# Proteome of human blood platelets frozen directly at -80 °C (rows 1–385 of 1925)

Platelets were isolated from the blood of a donor, pelleted and frozen straight at -80 °C rather than being snap-frozen in liquid nitrogen. The pellet was lysed in trifluoroacetic acid, a detergent-free extraction (SPEED), then neutralised and digested with trypsin for data-independent mass spectrometry. The material came from a methods study on sample preparation, so it represents one platelet preparation, not a cohort.

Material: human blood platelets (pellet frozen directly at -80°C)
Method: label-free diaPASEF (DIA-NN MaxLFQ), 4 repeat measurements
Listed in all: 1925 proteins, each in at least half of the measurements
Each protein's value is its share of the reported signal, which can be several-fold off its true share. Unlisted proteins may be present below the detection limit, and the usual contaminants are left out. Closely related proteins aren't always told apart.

ACTB [P60709]: 3.1%; PPBP [P02775]: 2.2%; PF4 [P02776]: 1.7%; FLNA [P21333]: 1.7%; PFN1 [P07737]: 1.6%; MYL6 [P60660]: 1.3%; TPM4 [P67936]: 1.2%; FGB [P02675]: 1.2%; THBS1 [P07996]: 1.2%; TLN1 [Q9Y490]: 1.2%; TMSB4X [P62328]: 1.2%; FGA [P02671]: 1.1%; TUBA4A [P68366]: 1%; ITGA2B [P08514]: 1%; TAGLN2 [P37802]: 1%; FGG [P02679]: 0.98%; CFL1 [P23528]: 0.98%; YWHAZ [P63104]: 0.95%; FERMT3 [Q86UX7]: 0.95%; VCL [P18206]: 0.93%; MYH9 [P35579]: 0.89%.
TUBB1 [Q9H4B7]: 0.89%; RAP1B [P61224]: 0.83%; TUBA1C [Q9BQE3]: 0.82%; GP1BB [P13224]: 0.81%; GSN [P06396]: 0.79%; ACTN1 [P12814]: 0.71%; GP1BA [P07359]: 0.71%; LDHB [P07195]: 0.71%; MYL12B [O14950]: 0.69%; GAPDH [P04406]: 0.68%; ITGB3 [P05106]: 0.67%; PKM [P14618]: 0.66%; PDLIM1 [O00151]: 0.62%; RSU1 [Q15404]: 0.61%; PPIA [P62937]: 0.58%; ALDOA [P04075]: 0.57%; SH3BGRL3 [Q9H299]: 0.57%; ZYX [Q15942]: 0.55%; ENO1 [P06733]: 0.53%; TUBB [P07437]: 0.52%; F13A1 [P00488]: 0.52%.
PRDX6 [P30041]: 0.51%; CAP1 [Q01518]: 0.5%; RAB10 [P61026]: 0.48%; PARVB [Q9HBI1]: 0.47%; TPM1 [P09493]: 0.47%; HSPA8 [P11142]: 0.46%; CD9 [P21926]: 0.45%; MYL9 [P24844]: 0.45%; CALM1 [P0DP23]: 0.44%; STOM [P27105]: 0.4%; HBA1 [P69905]: 0.39%; SLC2A3 [P11169]: 0.39%; CLIC1 [O00299]: 0.38%; TPM3 [P06753]: 0.37%; CAVIN2 [O95810]: 0.35%; CAPZA1 [P52907]: 0.34%; RAB27B [O00194]: 0.34%; GSTO1 [P78417]: 0.33%; LDHA [P00338]: 0.32%; PLEK [P08567]: 0.32%; MMRN1 [Q13201]: 0.31%.
ILK [Q13418]: 0.3%; CORO1C [Q9ULV4]: 0.29%; UBB [P0CG47]: 0.28%; CORO1A [P31146]: 0.28%; ARPC4 [P59998]: 0.26%; GP9 [P14770]: 0.25%; PDIA3 [P30101]: 0.25%; RAC1 [P63000]: 0.25%; WDR1 [O75083]: 0.24%; HSPB1 [P04792]: 0.24%; FHL1 [Q13642]: 0.24%; MSN [P26038]: 0.23%; FLNB [O75369]: 0.23%; SAR1A [Q9NR31]: 0.23%; SRGN [P10124]: 0.22%; VASP [P50552]: 0.22%; TUBB4B [P68371]: 0.22%; LASP1 [Q14847]: 0.21%; SOD1 [P00441]: 0.21%; MIF [P14174]: 0.21%; TPI1 [P60174]: 0.21%.
CALD1 [Q05682]: 0.21%; CCL5 [P13501]: 0.2%; LGALSL [Q3ZCW2]: 0.2%; SLC25A5 [P05141]: 0.2%; CSRP1 [P21291]: 0.2%; HSP90AA1 [P07900]: 0.19%; CNN2 [Q99439]: 0.19%; LIMS1 [P48059]: 0.19%; SERPINB1 [P30740]: 0.19%; ACTBL2 [Q562R1]: 0.18%; YWHAG [P61981]: 0.18%; ARHGDIB [P52566]: 0.18%; YWHAH [Q04917]: 0.17%; PGK1 [P00558]: 0.17%; SRC [P12931]: 0.17%; STIP1 [P31948]: 0.17%; RTN4 [Q9NQC3]: 0.17%; RAB11B [Q15907]: 0.17%; CDC42 [P60953]: 0.17%; ARF3 [P61204]: 0.17%; LTBP1 [Q14766]: 0.16%.
ACO1 [P21399]: 0.16%; ACTR3 [P61158]: 0.16%; PF4V1 [P10720]: 0.16%; CA2 [P00918]: 0.16%; CAPZB [P47756]: 0.16%; YWHAE [P62258]: 0.16%; MTPN [P58546]: 0.16%; GP5 [P40197]: 0.16%; NME1 [P15531]: 0.16%; IDH2 [P48735]: 0.15%; FKBP1A [P62942]: 0.15%; ARPC3 [O15145]: 0.15%; SPARC [P09486]: 0.15%; SLC25A3 [Q00325]: 0.15%; CAPN1 [P07384]: 0.14%; IGHG1 [P01857]: 0.14%; SNCA [P37840]: 0.14%; VDAC3 [Q9Y277]: 0.14%; CD47 [Q08722]: 0.14%; DSTN [P60981]: 0.13%; HSPA5 [P11021]: 0.13%.
PPIB [P23284]: 0.13%; GNAI2 [P04899]: 0.13%; ATP5F1B [P06576]: 0.13%; HSP90B1 [P14625]: 0.13%; ARPC5 [O15511]: 0.13%; GDI2 [P50395]: 0.13%; GLUD1 [P00367]: 0.13%; PDLIM7 [Q9NR12]: 0.12%; ATP5F1A [P25705]: 0.12%; SOD2 [P04179]: 0.12%; ARL6IP5 [O75915]: 0.12%; NRGN [Q92686]: 0.12%; SELP [P16109]: 0.12%; ITGB1 [P05556]: 0.12%; VCP [P55072]: 0.12%; Putative uncharacterized protein LOC400499 (Q6ZTK2): 0.12%; RAB6B [Q9NRW1]: 0.12%; PYGB [P11216]: 0.12%; PRRC1 [Q96M27]: 0.12%; PNP [P00491]: 0.12%; ATP2A3 [Q93084]: 0.12%.
CALR [P27797]: 0.12%; P4HB [P07237]: 0.12%; RAB1B [Q9H0U4]: 0.12%; MPIG6B [O95866]: 0.11%; EHD3 [Q9NZN3]: 0.11%; BIN2 [Q9UBW5]: 0.11%; EPB41L3 [Q9Y2J2]: 0.11%; S100A4 [P26447]: 0.11%; VWF [P04275]: 0.11%; IGKC [P01834]: 0.11%; PCBP1 [Q15365]: 0.11%; PPIF [P30405]: 0.11%; GSTP1 [P09211]: 0.11%; ARPC1B [O15143]: 0.11%; DNM1L [O00429]: 0.1%; ARPC2 [O15144]: 0.1%; CANX [P27824]: 0.1%; CD151 [P48509]: 0.1%; SEPTIN6 [Q14141]: 0.1%; CYB5R3 [P00387]: 0.099%; F11R [Q9Y624]: 0.099%.
PARK7 [Q99497]: 0.098%; ACTR2 [P61160]: 0.098%; RAC2 [P15153]: 0.098%; RHOA [P61586]: 0.097%; TPM2 [P07951]: 0.097%; TXN [P10599]: 0.096%; SEPTIN11 [Q9NVA2]: 0.096%; CAPNS1 [P04632]: 0.096%; CLU [P10909]: 0.094%; RAB7A [P51149]: 0.094%; CTTN [Q14247]: 0.093%; STXBP2 [Q15833]: 0.093%; YWHAB [P31946]: 0.093%; RAB13 [P51153]: 0.092%; GNB1 [P62873]: 0.092%; YWHAQ [P27348]: 0.092%; S100A6 [P06703]: 0.091%; CLTC [Q00610]: 0.091%; BTK [Q06187]: 0.089%; DARS1 [P14868]: 0.089%; MDH2 [P40926]: 0.088%.
SH3BGRL [O75368]: 0.088%; RAB14 [P61106]: 0.088%; TREML1 [Q86YW5]: 0.087%; PDIA6 [Q15084]: 0.086%; PRDX5 [P30044]: 0.085%; LYZ [P61626]: 0.085%; TBXAS1 [P24557]: 0.084%; MAPRE2 [Q15555]: 0.084%; TGFB1 [P01137]: 0.083%; HLA-B [P01889]: 0.083%; TMEM40 [Q8WWA1]: 0.083%; PRDX1 [Q06830]: 0.082%; CORO1B [Q9BR76]: 0.082%; DMTN [Q08495]: 0.082%; F5 [P12259]: 0.081%; HSP90AB1 [P08238]: 0.079%; CKAP5 [Q14008]: 0.079%; SNAP23 [O00161]: 0.078%; B2M [P61769]: 0.078%; PTGS1 [P23219]: 0.078%; SACM1L [Q9NTJ5]: 0.078%.
PECAM1 [P16284]: 0.077%; VDAC2 [P45880]: 0.077%; CD36 [P16671]: 0.076%; HSPA1A [P0DMV8]: 0.076%; EHD1 [Q9H4M9]: 0.076%; MDH1 [P40925]: 0.076%; CRKL [P46109]: 0.075%; H2BC11 [P06899]: 0.074%; NAP1L1 [P55209]: 0.074%; MAPRE1 [Q15691]: 0.073%; ALOX12 [P18054]: 0.072%; DBNL [Q9UJU6]: 0.072%; EEF1A1 [P68104]: 0.072%; MYLK [Q15746]: 0.071%; PTP4A2 [Q12974]: 0.07%; CS [O75390]: 0.07%; HSPD1 [P10809]: 0.069%; NME2 [P22392]: 0.069%; FCER1G [P30273]: 0.069%; MT-CO2 [P00403]: 0.069%; STX11 [O75558]: 0.069%.
SEPTIN7 [Q16181]: 0.069%; TGFB1I1 [O43294]: 0.069%; CCT8 [P50990]: 0.068%; IGLC2 [P0DOY2]: 0.068%; ACTN4 [O43707]: 0.067%; ITGA6 [P23229]: 0.067%; GNAQ [P50148]: 0.066%; PIP4K2A [P48426]: 0.066%; TALDO1 [P37837]: 0.066%; PGD [P52209]: 0.065%; ERP29 [P30040]: 0.065%; PPL [O60437]: 0.064%; GNB2 [P62879]: 0.064%; APP [P05067]: 0.064%; HSPE1 [P61604]: 0.064%; CAT [P04040]: 0.064%; VPS33A [Q96AX1]: 0.062%; ARHGAP18 [Q8N392]: 0.062%; RAB5C [P51148]: 0.061%; HK1 [P19367]: 0.061%; FLOT2 [Q14254]: 0.06%.
GPX1 [P07203]: 0.06%; DDOST [P39656]: 0.059%; BCAP31 [P51572]: 0.059%; GP6 [Q9HCN6]: 0.059%; NEXN [Q0ZGT2]: 0.059%; STX7 [O15400]: 0.058%; GDI1 [P31150]: 0.058%; PGRMC1 [O00264]: 0.058%; COTL1 [Q14019]: 0.057%; EIF5A [P63241]: 0.056%; RAN [P62826]: 0.056%; CLIC4 [Q9Y696]: 0.056%; UGP2 [Q16851]: 0.056%; EIF4A1 [P60842]: 0.055%; LYN [P07948]: 0.055%; FYB1 [O15117]: 0.055%; NAPA [P54920]: 0.054%; ST13 [P50502]: 0.054%; VDAC1 [P21796]: 0.054%; RAB8A [P61006]: 0.054%; WDR44 [Q5JSH3]: 0.054%.
PEBP1 [P30086]: 0.053%; IQGAP2 [Q13576]: 0.052%; LCP2 [Q13094]: 0.051%; TIMP1 [P01033]: 0.051%; HLA-A [P04439]: 0.051%; PLP2 [Q04941]: 0.051%; HPCAL1 [P37235]: 0.05%; TTR [P02766]: 0.05%; ADAM10 [O14672]: 0.05%; IGHG2 [P01859]: 0.05%; GPI [P06744]: 0.05%; MANF [P55145]: 0.05%; PYGL [P06737]: 0.05%; KIF2A [O00139]: 0.05%; LY6G6F [Q5SQ64]: 0.049%; UBE2V1 [Q13404]: 0.049%; KRAS [P01116]: 0.049%; TXNL1 [O43396]: 0.049%; G6PD [P11413]: 0.049%; ABI1 [Q8IZP0]: 0.048%; APRT [P07741]: 0.048%.
CYFIP1 [Q7L576]: 0.048%; PRDX3 [P30048]: 0.048%; PTPN6 [P29350]: 0.048%; GMFG [O60234]: 0.048%; DUSP3 [P51452]: 0.048%; HPSE [Q9Y251]: 0.048%; ARHGAP1 [Q07960]: 0.048%; ARHGDIA [P52565]: 0.048%; DBN1 [Q16643]: 0.048%; SERPINB6 [P35237]: 0.047%; CCT4 [P50991]: 0.047%; PCMT1 [P22061]: 0.047%; SRI [P30626]: 0.047%; RDH11 [Q8TC12]: 0.046%; PSME1 [Q06323]: 0.046%; TMOD3 [Q9NYL9]: 0.046%; DNM2 [P50570]: 0.046%; TPD52L2 [O43399]: 0.046%; DIAPH1 [O60610]: 0.046%; TYMP [P19971]: 0.045%; MGLL [Q99685]: 0.045%.
RASGRP2 [Q7LDG7]: 0.045%; GANAB [Q14697]: 0.045%; MYH14 [Q7Z406]: 0.044%; AK1 [P00568]: 0.044%; ATP5F1D [P30049]: 0.044%; HINT2 [Q9BX68]: 0.044%; UNC13D [Q70J99]: 0.044%; NHERF1 [O14745]: 0.044%; ATP2A2 [P16615]: 0.044%; CYCS [P99999]: 0.044%; ATP5F1C [P36542]: 0.043%; GRB2 [P62993]: 0.043%; CCT6A [P40227]: 0.043%; NID1 [P14543]: 0.043%; GPD2 [P43304]: 0.043%; ENDOD1 [O94919]: 0.043%; EEF1G [P26641]: 0.043%; ROCK2 [O75116]: 0.043%; TWF2 [Q6IBS0]: 0.043%; ABHD16A [O95870]: 0.042%; INF2 [Q27J81]: 0.042%.
TCP1 [P17987]: 0.042%; PRKCSH [P14314]: 0.042%; AFG3L2 [Q9Y4W6]: 0.042%; CD84 [Q9UIB8]: 0.041%; SH3BGRL2 [Q9UJC5]: 0.041%; CASP3 [P42574]: 0.041%; CMPK1 [P30085]: 0.041%; COPA [P53621]: 0.041%; PFKP [Q01813]: 0.041%; PSTPIP2 [Q9H939]: 0.04%; HADHB [P55084]: 0.04%; ARF4 [P18085]: 0.04%; ME2 [P23368]: 0.04%; DEFA1 [P59665]: 0.04%; PROS1 [P07225]: 0.04%; PGLS [O95336]: 0.04%; MYADM [Q96S97]: 0.04%; LYPLA1 [O75608]: 0.04%; H4C1 [P62805]: 0.04%; TF [P02787]: 0.04%; MAOB [P27338]: 0.04%.
CAPZA2 [P47755]: 0.04%; SLC25A6 [P12236]: 0.04%; ANXA5 [P08758]: 0.039%; PAFAH1B2 [P68402]: 0.039%; HSPA9 [P38646]: 0.039%; RPN1 [P04843]: 0.039%; PHB1 [P35232]: 0.039%; RAB32 [Q13637]: 0.039%; AMPD2 [Q01433]: 0.039%; PDCD10 [Q9BUL8]: 0.039%; RALB [P11234]: 0.039%; PGM1 [P36871]: 0.038%; H2AC20 [Q16777]: 0.038%; CCT7 [Q99832]: 0.038%; CCT3 [P49368]: 0.038%; RGS10 [O43665]: 0.038%; BLMH [Q13867]: 0.038%; SEPTIN5 [Q99719]: 0.038%; AZGP1 [P25311]: 0.037%; VAMP3 [Q15836]: 0.037%; VAMP8 [Q9BV40]: 0.037%.
ARRB1 [P49407]: 0.037%; ARHGAP6 [O43182]: 0.037%; USP14 [P54578]: 0.037%; VPS4B [O75351]: 0.037%; PRKACA [P17612]: 0.037%; PSMA1 [P25786]: 0.037%; HSD17B4 [P51659]: 0.037%.

The most abundant proteins are the actin cytoskeleton and its regulators (actin, filamin-A, talin-1, vinculin, profilin-1, myosin-9), together with the alpha-granule chemokines platelet basic protein and platelet factor 4, and the platelet receptors integrin αIIbβ3 and glycoprotein Ib. Fibrinogen chains rank high, which fits their storage in alpha granules after uptake from plasma.